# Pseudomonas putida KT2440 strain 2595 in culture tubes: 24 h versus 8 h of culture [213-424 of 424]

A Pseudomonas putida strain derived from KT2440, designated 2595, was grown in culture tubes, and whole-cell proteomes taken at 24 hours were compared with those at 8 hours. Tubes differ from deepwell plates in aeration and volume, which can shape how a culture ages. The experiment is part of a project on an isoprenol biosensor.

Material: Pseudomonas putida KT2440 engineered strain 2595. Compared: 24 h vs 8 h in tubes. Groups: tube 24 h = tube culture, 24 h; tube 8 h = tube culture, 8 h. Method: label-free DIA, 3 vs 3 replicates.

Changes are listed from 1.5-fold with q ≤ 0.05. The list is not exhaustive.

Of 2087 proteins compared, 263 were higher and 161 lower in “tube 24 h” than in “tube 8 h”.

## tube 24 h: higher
  PP_4554 Activator of Hsp90 ATPase homologue 1/2-like C-terminal domain-containing protein [Q88EB2] [3.4-fold, q=0.009]
  prpD 2-methylcitrate dehydratase [Q88KF2] [3.3-fold, q=0.007]
  PP_1814 DUF2897 family protein [Q88LW3] [3.3-fold, q=0.003]
  PP_2476 Alcohol dehydrogenase, zinc-containing [Q88K17] [3.2-fold, q=0.002]
  PP_4707 OsmY-related protein [Q88DW1] [3.2-fold, q=0.001]
  PP_1503 DUF4398 domain-containing protein [Q88MR6] [3.2-fold, q=0.002]
  PP_4528 Transcriptional regulator [Q88ED7] [3.1-fold, q=0.01]
  PP_3234 Heat shock protein, HSP20 family [Q88HW9] [3.1-fold, q=2e-05]
  PP_3623 Cytochrome c family protein [Q88GU4] [3.1-fold, q=0.04]
  PP_4941 Uncharacterized protein [Q88D86] [2.9-fold, q=0.02]
  PP_0382 Carbon-nitrogen hydrolase family protein [Q88QV2] [2.9-fold, q=0.0003]
  flgF Flagellar basal-body rod protein FlgF [Q88ER7] [2.8-fold, q=0.05]
  PP_0215 Response regulator [Q88RB8] [2.8-fold, q=0.001]
  PP_2573 Glyoxalase family protein [Q88JS5] [2.8-fold, q=0.05]
  PP_2345 PepSY domain-containing protein [Q88KE5] [2.8-fold, q=0.002]
  PP_5120 Aldehyde dehydrogenase [Q88CR0] [2.8-fold, q=0.007]
  hexR HTH-type transcriptional regulator HexR [Q88P32] [2.7-fold, q=0.0008]
  dadA2 D-amino acid dehydrogenase 2 [Q88CB1] [2.7-fold, q=0.0006]
  PP_1502 OmpA family protein [Q88MR7] [2.7-fold, q=0.0002]
  PP_5144 NRDE family protein [Q88CN6] [2.7-fold, q=0.02]
  pcaH Protocatechuate 3,4-dioxygenase, beta subunit [Q88E12] [2.7-fold, q=0.0003]
  PP_3622 Isoquinoline 1-oxidoreductase, beta subunit, putative [Q88GU5] [2.7-fold, q=0.0003]
  PP_4521 Aerotaxis receptor, putative [Q88EE4] [2.6-fold, q=0.04]
  mexT Transcriptional regulator MexT [Q88J23] [2.6-fold, q=0.02]
  PP_1659 Cytochrome C [Q88MB5] [2.6-fold, q=0.0005]
  acsA2 Acetyl-coenzyme A synthetase 2 [Q88DW6] [2.5-fold, q=0.0008]
  PP_0797 DUF2383 domain-containing protein [Q88PQ1] [2.4-fold, q=0.001]
  PP_5319 Lipoprotein [Q88C64] [2.4-fold, q=0.007]
  PP_2021 L-alpha-hydroxyglutaric acid gamma-lactonase [Q88LB4] [2.4-fold, q=0.03]
  bdhA 3-hydroxybutyrate dehydrogenase [Q88IC6] [2.4-fold, q=0.01]
  flgL Flagellar hook-associated protein FlgL [Q88ES3] [2.4-fold, q=0.01]
  PP_5164 Penicillin amidase family protein [Q88CL6] [2.3-fold, q=0.04]
  PP_3115 ISPpu13, transposase Orf3 [Q88FU7] [2.3-fold, q=0.005]
  sda-2 L-serine dehydratase, iron-sulfur-dependent, single chain form [Q88P66] [2.3-fold, q=0.002]
  PP_4065 3-methylcrotonyl-CoA carboxylase, beta subunit, putative [Q88FM4] [2.3-fold, q=0.01]
  PP_5258 Aldehyde dehydrogenase family protein [Q88CC3] [2.3-fold, q=0.007]
  PP_3629 PhnB-like domain-containing protein [Q88GT8] [2.2-fold, q=0.007]
  PP_1879 Uncharacterized protein [Q88LQ0] [2.2-fold, q=0.04]
  PP_4586 M61 glycyl aminopeptidase [Q88E80] [2.2-fold, q=0.05]
  PP_1934 Uncharacterized protein [Q88LJ7] [2.2-fold, q=0.02]
  PP_4856 Bacterioferritin, putative [Q88DG9] [2.2-fold, q=0.003]
  PP_0482 Ferroxidase [Q88QK8] [2.2-fold, q=0.002]
  PP_3126 Polysaccharide export protein, putative [Q88I75] [2.2-fold, q=0.02]
  mqo3 Probable malate:quinone oxidoreductase 3 [Q88IS4] [2.2-fold, q=0.008]
  PP_2318 Lipase, GDSL family [Q88KH2] [2.1-fold, q=0.03]
  PP_0085 DUF883 domain-containing protein [Q88RP4] [2.1-fold, q=0.003]
  PP_3431 ThiJ/PfpI family protein [Q88HC9] [2.1-fold, q=0.001]
  dadX Alanine racemase, catabolic [Q88CB2] [2.1-fold, q=0.03]
  quiC1 3-dehydroshikimate dehydratase [Q88JU3] [2.1-fold, q=0.05]
  PP_3093 Type VI secretion system baseplate subunit TssK [Q88IA6] [2.1-fold, q=0.0008]
  PP_3406 Acetyltransferase, GNAT family [Q88HF3] [2.1-fold, q=0.04]
  PP_3096 Type VI secretion system baseplate subunit TssG [Q88IA3] [2.1-fold, q=0.04]
  PP_3611 Uncharacterized protein [Q88GV6] [2-fold, q=0.001]
  ssuA Sulfonate ABC transporter, periplasmic sulfonate-binding protein SsuA [Q88R96] [2-fold, q=0.03]
  phhB Pterin-4-alpha-carbinolamine dehydratase [Q88EH2] [2-fold, q=0.009]
  PP_2335 Citrate synthase [Q88KF5] [2-fold, q=0.004]
  PP_2422 Alkyl hydroperoxide reductase AhpD [Q88K69] [2-fold, q=0.05]
  acsA1 Acetyl-coenzyme A synthetase 1 [Q88EH6] [2-fold, q=0.0003]
  PP_1832 1,2-dihydroxy-3-keto-5-methylthiopentene dioxygenase [Q88LU5] [2-fold, q=0.02]
  PP_1686 Glutathione peroxidase [Q88M88] [2-fold, q=0.01]
  PP_3765 Transcriptional regulator MvaT, P16 subunit, putative [Q88GF9] [2-fold, q=0.0002]
  PP_4066 Enoyl-CoA hydratase, putative [Q88FM3] [2-fold, q=0.03]
  ccoP-2 Cbb3-type cytochrome c oxidase subunit [Q88F41] [1.9-fold, q=0.009]
  ohr Organic hydroperoxide resistance protein [Q88LR9] [1.9-fold, q=0.002]
  PP_1852 Oxidoreductase, short-chain dehydrogenase/reductase family [Q88LS6] [1.9-fold, q=0.01]
  PP_3926 Oxidoreductase, short-chain dehydrogenase/reductase family [Q88G00] [1.9-fold, q=0.02]
  PP_3099 Uricase/urate oxidase [Q88IA0] [1.9-fold, q=0.0002]
  PP_4067 Acetyl-CoA carboxylase, biotin carboxylase, putative [Q88FM2] [1.9-fold, q=0.03]
  PP_3621 Isoquinoline 1-oxidoreductase, alpha subunit, putative [Q88GU6] [1.9-fold, q=0.005]
  PP_4435 RidA family protein [Q88EL9] [1.9-fold, q=0.01]
  PP_2200 Damage-inducible protein DinB [Q88KT9] [1.9-fold, q=0.02]
  PP_4817 MaoC domain protein [Q88DK8] [1.9-fold, q=0.0003]
  PP_1983 Sensory box protein [Q88LF0] [1.9-fold, q=0.01]
  murG UDP-N-acetylglucosamine--N-acetylmuramyl-(pentapeptide) pyrophosphoryl-undecaprenol N-acetylglucosamine transferase [Q88N76] [1.8-fold, q=0.02]
  PP_2337 Aconitate isomerase [Q88KF3] [1.8-fold, q=0.001]
  PP_3754 Beta-ketothiolase [Q88GH0] [1.8-fold, q=0.0002]
  PP_1663 Dehydrogenase [Q88MB1] [1.8-fold, q=0.02]
  PP_0711 Hydrolase, isochorismatase family [Q88PY7] [1.8-fold, q=0.001]
  bfr Ferroxidase [Q88NX1] [1.8-fold, q=0.0006]
  ggt-2 Gamma-glutamyltransferase [Q88E09] [1.8-fold, q=0.04]
  PP_5252 Amidohydrolase 3 domain-containing protein [Q88CC9] [1.8-fold, q=0.02]
  PP_3100 Type VI secretion protein [Q88I99] [1.8-fold, q=0.0007]
  PP_0395 Type IV piliation protein [Q88QU1] [1.8-fold, q=0.0002]
  PP_0837 Regulator of flagellation [Q88PL3] [1.8-fold, q=0.005]
  gcvT Aminomethyltransferase [Q88CI7] [1.8-fold, q=0.001]
  PP_2336 Aconitate hydratase, putative [Q88KF4] [1.8-fold, q=0.004]
  PP_0957 Arabinose 5-phosphate isomerase [Q88P95] [1.7-fold, q=0.02]
  murD UDP-N-acetylmuramoylalanine--D-glutamate ligase [Q88N78] [1.7-fold, q=0.005]
  PP_4689 Heme/hemin ABC transporter, periplasmic heme/hemin-binding protein [Q88DX9] [1.7-fold, q=0.03]
  icd Isocitrate dehydrogenase [Q88FS2] [1.7-fold, q=0.0002]
  prpB 2-methylisocitrate lyase [Q88KF6] [1.7-fold, q=0.002]
  rsmH Ribosomal RNA small subunit methyltransferase H [Q88N84] [1.7-fold, q=0.008]
  murE UDP-N-acetylmuramoyl-L-alanyl-D-glutamate--2,6-diaminopimelate ligase [Q88N81] [1.7-fold, q=0.0003]
  PP_3091 ImcF-like family protein [Q88IA8] [1.7-fold, q=0.01]
  PP_3019 Carbon-nitrogen hydrolase family protein [Q88II0] [1.7-fold, q=0.04]
  PP_4975 Long-chain acyl-CoA thioester hydrolase family protein [Q88D52] [1.7-fold, q=0.004]
  PP_2380 Transporter [Q88KB0] [1.7-fold, q=0.01]
  PP_1893 Acyl-CoA dehydrogenase, putative [Q88LN6] [1.7-fold, q=0.002]
  PP_0591 Adenine deaminase [Q88QA3] [1.7-fold, q=0.002]
  PP_5099 DUF4426 domain-containing protein [Q88CT1] [1.7-fold, q=0.004]
  fusB Elongation factor G 2 [Q88FI4] [1.7-fold, q=0.01]
  cti Esterified fatty acid cis/trans isomerase [Q88KB4] [1.7-fold, q=0.03]
  PP_3134 Conserved domain protein [Q88I67] [1.7-fold, q=0.004]
  maf-2 7-methyl-GTP pyrophosphatase [Q88LM1] [1.7-fold, q=0.03]
  PP_0368 Acyl-CoA dehydrogenase, putative [Q88QW6] [1.7-fold, q=0.0002]
  gcvP2 Glycine dehydrogenase (decarboxylating) 2 [Q88CI9] [1.7-fold, q=0.01]
  PP_2132 Universal stress protein [Q88L05] [1.7-fold, q=0.0003]
  PP_1499 Flavohemoglobin expression-modulating QEGLA motif protein [Q88MS0] [1.7-fold, q=0.04]
  PP_4870 Azurin [Q88DF5] [1.7-fold, q=0.0003]
  PP_0258 LysM domain protein [Q88R76] [1.7-fold, q=0.0005]
  hupA DNA-binding protein HU-alpha [Q88C70] [1.6-fold, q=0.01]
  astE Succinylglutamate desuccinylase [Q88EI7] [1.6-fold, q=0.001]
  PP_2475 Transcriptional regulator, TetR family [Q88K18] [1.6-fold, q=0.03]
  PP_3569 Quinate dehydrogenase (Pyrroloquinoline-quinone), putative [Q88GZ6] [1.6-fold, q=0.01]
  PP_3127 Exopolysaccharide transport protein, putative [Q88I74] [1.6-fold, q=0.002]
  PP_4059 Trehalose synthase, putative [Q88FN0] [1.6-fold, q=0.008]
  PP_4932 D-arabinose 1-dehydrogenase [Q88D95] [1.6-fold, q=0.02]
  queC 7-cyano-7-deazaguanine synthase [Q88NI3] [1.6-fold, q=0.05]
  ivd Isovaleryl-CoA dehydrogenase [Q88FM5] [1.6-fold, q=0.01]
  PP_4364 Anti-sigma F factor antagonist, putative [Q88ET9] [1.6-fold, q=0.001]
  PP_1635 DNA-binding response regulator [Q88MD8] [1.6-fold, q=0.007]
  PP_2356 Phytochrome family protein, putative [Q88KD4] [1.6-fold, q=0.004]
  PP_2059 UPF0337 protein PP_2059 [Q88L76] [1.6-fold, q=0.01]
  aceA Isocitrate lyase [Q88FI0] [1.6-fold, q=0.0006]
  katG Catalase-peroxidase [Q88GQ0] [1.6-fold, q=0.0007]
  crp Catabolite gene activator Crp [Q88QR4] [1.6-fold, q=0.001]
  PP_4034 N-carbamoyl-beta-alanine amidohydrolase, putative [Q88FQ3] [1.6-fold, q=0.001]
  PP_3095 Chaperone-associated ATPase, putative [Q88IA4] [1.6-fold, q=0.0003]
  PP_3186 Transcriptional activator, putative [Q88I16] [1.6-fold, q=0.03]
  PP_1412 Enoyl-CoA hydratase/isomerase family protein [Q88N06] [1.6-fold, q=0.007]
  PP_5391 Uncharacterized protein [Q88BZ2] [1.6-fold, q=0.001]
  paaH 3-hydroxybutyryl-CoA dehydrogenase [Q88GG9] [1.6-fold, q=0.004]
  PP_2359 Type 1 pili subunit CsuA/B protein, putative [Q88KD1] [1.6-fold, q=0.03]
  PP_0396 UPF0229 protein PP_0396 [P59351] [1.6-fold, q=0.0003]
  PP_2306 Lipoprotein, putative [Q88KI4] [1.5-fold, q=0.02]
  selD Selenide, water dikinase [P59392] [1.5-fold, q=0.001]
  PP_2189 DUF883 domain-containing protein [Q88KV0] [1.5-fold, q=0.0008]
  tauA Taurine ABC transporter, periplasmic taurine-binding protein [Q88RA0] [1.5-fold, q=0.02]
  PP_1763 Oxidoreductase, short chain dehydrogenase/reductase family [Q88M12] [1.5-fold, q=0.003]
  PP_0582 Thiolase family protein [Q88QB2] [1.5-fold, q=0.01]
  cmk Cytidylate kinase [Q88M04] [1.5-fold, q=0.001]
  arcB Ornithine carbamoyltransferase, catabolic [Q88P53] [1.5-fold, q=0.0001]
  phoQ Histidine kinase [Q88NM0] [1.5-fold, q=0.02]
  PP_0956 Phosphatase, YrbI family [Q88P96] [1.5-fold, q=0.0009]
  PP_1478 Xenobiotic reductase, putative [Q88MU0] [1.5-fold, q=0.0001]
  PP_5235 Ubiquinone biosynthesis accessory factor UbiK [Q88CE6] [1.5-fold, q=0.004]
  PP_5210 Alcohol dehydrogenase, zinc-containing [Q88CH1] [1.5-fold, q=0.01]
  PP_1816 Alcohol dehydrogenase, zinc-containing [Q88LW1] [1.5-fold, q=0.001]
  PP_0397 Protein kinase [Q88QU0] [1.5-fold, q=0.0002]
  PP_2827 Alcohol dehydrogenase, zinc-containing [Q88J22] [1.5-fold, q=0.01]
  flhF Flagellar biosynthetic protein FlhF [Q88EV9] [1.5-fold, q=0.005]

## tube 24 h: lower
  PP_1658 Nucleoprotein/polynucleotide-associated enzyme [Q88MB6] [2.3-fold, q=0.005]
  mgtE Magnesium transporter MgtE [Q88EJ1] [2.3-fold, q=0.03]
  PP_0283 Amino acid ABC transporter, ATP-binding protein [Q88R51] [2.3-fold, q=0.01]
  PP_4849 DnaK protein, putative [Q88DH6] [2.3-fold, q=0.03]
  PP_3707 DUF6602 domain-containing protein [Q88GL4] [2.3-fold, q=0.01]
  PP_1786 Glycosyl transferase, putative [Q88LZ0] [2.3-fold, q=0.0001]
  dsbE Thiol:disulfide interchange protein DsbE [Q88EY1] [2.2-fold, q=0.01]
  PP_4872 UPF0313 protein PP_4872 [Q88DF3] [2.2-fold, q=0.05]
  PP_1245 SH3b domain-containing protein [Q88NG4] [2.2-fold, q=0.0008]
  PP_5077 SPOR domain-containing protein [Q88CV3] [2.2-fold, q=0.0003]
  recQ ATP-dependent DNA helicase RecQ [Q88EE9] [2.2-fold, q=0.005]
  cheR3 Putative methyltransferase Cher3 [Q88GG4] [2.2-fold, q=0.03]
  fpr Ferredoxin--NADP reductase [Q88MD5] [2.1-fold, q=7e-05]
  fdhE Protein FdhE homolog [Q88QJ9] [2.1-fold, q=0.0003]
  katA Catalase [Q88QK9] [2.1-fold, q=0.0001]
  bglX Periplasmic beta-glucosidase [Q88N13] [2.1-fold, q=0.01]
  PP_4533 Mechanosensing system component YbdG [Q88ED2] [2.1-fold, q=0.03]
  PP_0574 DNA-binding response regulator, LuxR family [Q88QC0] [2.1-fold, q=0.0007]
  mexC Multidrug efflux RND membrane fusion protein MexC [Q88J32] [2.1-fold, q=0.0002]
  gnuK Gluconokinase [Q88HE4] [2.1-fold, q=0.0001]
  PP_1822 GST N-terminal domain-containing protein [Q88LV5] [2-fold, q=0.04]
  prc Tail-specific protease prc [Q88M55] [2-fold, q=0.0002]
  arsC-1 Arsenate reductase [Q88MC8] [1.9-fold, q=0.0002]
  PP_1099 Cold-shock domain family protein [Q88NV5] [1.9-fold, q=0.0006]
  ttcA tRNA-cytidine(32) 2-sulfurtransferase [Q88MD2] [1.9-fold, q=0.03]
  dnaB Replicative DNA helicase [Q88DF2] [1.9-fold, q=0.02]
  gntP Gluconate transporter [Q88HE3] [1.9-fold, q=0.0003]
  cheA Histidine kinase [Q88EW4] [1.9-fold, q=0.001]
  PP_3922 SohB protein, peptidase U7 family [Q88G04] [1.8-fold, q=0.007]
  anr Transcriptional regulator Anr [Q88F34] [1.8-fold, q=0.001]
  PP_3909 Uncharacterized protein [Q88G17] [1.8-fold, q=0.009]
  PP_0245 S1 RNA binding domain protein [Q88R88] [1.8-fold, q=0.0003]
  PP_1236 Glycine cleavage system transcriptional repressor, putative [Q88NH3] [1.8-fold, q=0.002]
  algC Phosphomannomutase/phosphoglucomutase [Q88C93] [1.8-fold, q=0.0002]
  PP_0855 Ancillary SecYEG translocon subunit [Q88PJ5] [1.8-fold, q=0.01]
  ftsH ATP-dependent zinc metalloprotease FtsH [Q88DV1] [1.7-fold, q=0.0005]
  PP_5055 Rhodanese domain protein [Q88CX5] [1.7-fold, q=0.006]
  hemF Oxygen-dependent coproporphyrinogen-III oxidase [Q88RQ6] [1.7-fold, q=0.002]
  hsdM Type I restriction-modification system, M subunit [Q88DS8] [1.7-fold, q=0.02]
  nrdB Ribonucleoside-diphosphate reductase subunit beta [Q88NN0] [1.7-fold, q=0.0002]
  PP_3788 Non-ribosomal peptide synthetase, putative [Q88GD6] [1.7-fold, q=0.0002]
  PP_4911 ABC-type transport auxiliary lipoprotein component domain-containing protein [Q88DB6] [1.7-fold, q=0.01]
  ydiJ D-2-hydroxyglutarate dehydrogenase [Q88EH0] [1.7-fold, q=0.007]
  PP_4150 Peptide ABC transporter, ATP-binding protein [Q88FE7] [1.7-fold, q=0.01]
  rmlC dTDP-4-dehydrorhamnose 3,5-epimerase [Q88LZ4] [1.6-fold, q=0.01]
  PP_4583 Peptidase, putative [Q88E83] [1.6-fold, q=0.01]
  PP_4834 SPFH domain/Band 7 family protein [Q88DJ1] [1.6-fold, q=0.004]
  selA L-seryl-tRNA(Sec) selenium transferase [Q88QJ8] [1.6-fold, q=0.0004]
  PP_0168 Surface adhesion protein, putative [Q88RG2] [1.6-fold, q=0.0006]
  fruB Phosphotransferase system, fructose-specific EI/HPr/EIIA components [Q88PQ5] [1.6-fold, q=0.0005]
  mqo2 Probable malate:quinone oxidoreductase 2 [Q88NF9] [1.6-fold, q=0.001]
  recA Protein RecA [Q88ME4] [1.6-fold, q=0.001]
  PP_1795 Uncharacterized protein [Q88LY1] [1.6-fold, q=0.006]
  PP_1958 Uncharacterized protein [Q88LH4] [1.6-fold, q=0.02]
  mexD Multidrug efflux RND transporter MexD [Q88J31] [1.6-fold, q=0.01]
  hslV ATP-dependent protease subunit HslV [Q88D28] [1.5-fold, q=0.003]
  ccoP-1 Cbb3-type cytochrome c oxidase subunit [Q88F46] [1.5-fold, q=0.0003]
  gltR-2 DNA-binding response regulator GltR [Q88P41] [1.5-fold, q=0.003]
  lpd3 Dihydrolipoyl dehydrogenase [Q88C17] [1.5-fold, q=0.02]
  PP_0416 Phosphoglycolate phosphatase [Q88QS2] [1.5-fold, q=0.03]
  ccoO-1 Cytochrome c oxidase, cbb3-type, subunit II [Q88F48] [1.5-fold, q=0.004]